# Human proteins captured on a pri-mir-142 RNA bait compared with a no-bait control

Primary microRNA transcripts (pri-miRNAs) fold into hairpins that the Microprocessor, made of the nuclease DROSHA and its partner DGCR8, cleaves to start miRNA maturation. Auxiliary RNA-binding proteins can change how efficiently and where a pri-miRNA is cut. One such factor is the splicing factor SRSF3, which recognises a CNNC motif downstream of the hairpin base. Here a pri-mir-142 RNA bait was incubated with human cell extract, and the proteins it pulled down were compared with those captured by beads carrying no RNA.

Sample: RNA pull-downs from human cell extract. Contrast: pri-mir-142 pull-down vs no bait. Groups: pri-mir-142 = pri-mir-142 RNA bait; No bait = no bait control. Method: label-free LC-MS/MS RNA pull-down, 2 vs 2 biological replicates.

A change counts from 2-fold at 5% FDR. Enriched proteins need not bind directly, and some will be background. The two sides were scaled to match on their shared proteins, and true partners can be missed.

Of 530 proteins compared, 21 were enriched.

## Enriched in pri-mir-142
NPM1 (Nucleophosmin): 40-fold, 2/2 agree; ZNF346 (Zinc finger protein 346): 28-fold, 2/2 agree; SRSF3 (Serine/arginine-rich splicing factor 3): 26-fold, 2/2 agree; RPL17 (Large ribosomal subunit protein uL22): 11-fold, 2/2 agree; RPL7A (Large ribosomal subunit protein eL8): 9.9-fold, 2/2 agree; RPL10 (Large ribosomal subunit protein uL16): 9.9-fold, 2/2 agree; SRSF1 (Serine/arginine-rich splicing factor 1): 9.4-fold, 2/2 agree; ADAR (Double-stranded RNA-specific adenosine deaminase): 9.3-fold, 2/2 agree; HNRNPH2 (Heterogeneous nuclear ribonucleoprotein H2): 8.6-fold, 2/2 agree; RPL26 (Large ribosomal subunit protein uL24): 7.8-fold, 2/2 agree; SRSF7 (Serine/arginine-rich splicing factor 7): 7.5-fold, 2/2 agree; RPL24 (Large ribosomal subunit protein eL24): 7.5-fold, 2/2 agree; ILF3 (Interleukin enhancer-binding factor 3): 7.1-fold, 2/2 agree; RPS9 (Small ribosomal subunit protein uS4): 6.7-fold, 2/2 agree; RPL35 (Large ribosomal subunit protein uL29): 6.5-fold, 2/2 agree.
QKI (KH domain-containing RNA-binding protein QKI): 6-fold, 2/2 agree; ILF2 (Interleukin enhancer-binding factor 2): 5.9-fold, 2/2 agree; RPL27A (Large ribosomal subunit protein uL15): 5.3-fold, 2/2 agree; RPL13 (Large ribosomal subunit protein eL13): 5-fold, 2/2 agree; HNRNPUL1 (Heterogeneous nuclear ribonucleoprotein U-like protein 1): 4-fold, 2/2 agree; RPS11 (Small ribosomal subunit protein uS17): 3.4-fold, 2/2 agree.

SRSF3 is among the most strongly enriched proteins, alongside SRSF1 and SRSF7, which fits its role as an auxiliary factor in pri-miRNA processing. The double-stranded RNA binders ILF3 (NF90) and ADAR, and ILF3's partner ILF2 (NF45), are also enriched, all of which act on structured pri-miRNA hairpins. The many ribosomal proteins and NPM1 are abundant RNA-binding proteins that often appear in RNA pull-downs, so their enrichment probably reflects general RNA binding rather than any specificity for this hairpin.